Saccharomyces cerevisiae APC/C activator protein CDC20 (CDC20)

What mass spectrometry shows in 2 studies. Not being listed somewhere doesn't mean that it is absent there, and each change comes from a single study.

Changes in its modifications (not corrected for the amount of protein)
- S173 phosphorylation (P26309): Saccharomyces cerevisiae cells grown in synthetic dextrose complete medium | rapamycin for 1 h vs untreated, in npr1 deletion cells | 2.1-fold lower (n=3)
- S24 phosphorylation (P26309): Saccharomyces cerevisiae cells grown in synthetic dextrose complete medium | rapamycin for 1 h vs untreated, in npr1 deletion cells | 1.9-fold lower (n=3)
- S24 phosphorylation (P26309): Saccharomyces cerevisiae wild-type cells grown in synthetic dextrose complete medium | nitrogen starvation vs exponential growth, wild type | 2.6-fold lower (n=6)
- S52 phosphorylation (P26309): Saccharomyces cerevisiae wild-type cells grown in synthetic dextrose complete medium | nitrogen starvation vs exponential growth, wild type | 5.7-fold lower (n=6)
- S602 phosphorylation (P26309): Saccharomyces cerevisiae wild-type cells grown in synthetic dextrose complete medium | nitrogen starvation vs exponential growth, wild type | 3.1-fold lower (n=6)